# Homo sapiens Small integral membrane protein 22 (SMIM22)

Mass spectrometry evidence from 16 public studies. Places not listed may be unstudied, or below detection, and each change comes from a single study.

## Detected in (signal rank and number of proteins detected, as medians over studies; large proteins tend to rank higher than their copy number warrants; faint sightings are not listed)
• air-liquid interface bronchial epithelial cultures (Homo sapiens with Rhinovirus C) [#550 of 1900 (1 study)]
• sputum [#430 of 960 (3 studies, 220 to 540)]
• jejunal enterocytes [#1400 of 6200 (1 study)]
• intestinal epithelial cell monolayers [#1300 of 5500 (1 study)]
• jejunal mucosa [#1600 of 6400 (1 study)]
• jejunal enteroids [#1800 of 6700 (1 study)]
• bronchoalveolar lavage fluid [#1000 of 1900 (2 studies, 830 to 1200)]
• enteroids [#3700 of 6300 (1 study)]
• colon goblet cells [#4000 of 6800 (1 study)]
• SW1463 cells [#4500 of 8600 (1 study)]
• colon organoids [#5200 of 7400 (1 study)]

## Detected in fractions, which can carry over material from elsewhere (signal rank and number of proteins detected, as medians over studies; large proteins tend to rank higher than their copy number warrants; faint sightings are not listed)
• amniotic fluid, extracellular vesicles [#140 of 4100 (2 studies, 85 to 190)]
• nasal epithelial cells, mucus [#880 of 4000 (1 study)]
• bronchial epithelial cells, mucus [#1000 of 4000 (1 study)]

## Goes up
• signet ring carcinoma cells vs non-cancerous epithelial cells [laser-microdissected cells from formalin-fixed prostate tissue of a patient with signet ring cell carcinoma]: quantified only in signet ring cells (n=3)

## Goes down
• ancestral SARS-CoV-2 (3 days) vs UV-inactivated ancestral virus [human Calu-3 lung adenocarcinoma cells]: 1.5× (n=3)
• ancestral SARS-CoV-2 (3 days) vs not infected [human Calu-3 lung adenocarcinoma cells]: 1.4× (n=3)
• alpha variant SARS-CoV-2 (3 days) vs not infected [human Calu-3 lung adenocarcinoma cells]: 1.8× (n=3)
• squamous cell carcinoma vs adenocarcinoma [early-stage non-small cell lung cancer tumours]: 2.9× (n=32)
• large cell carcinoma vs adenocarcinoma [early-stage non-small cell lung cancer tumours]: 2.4× (n=22)
• large cell neuroendocrine carcinoma vs adenocarcinoma [early-stage non-small cell lung cancer tumours]: 2.3× (n=10)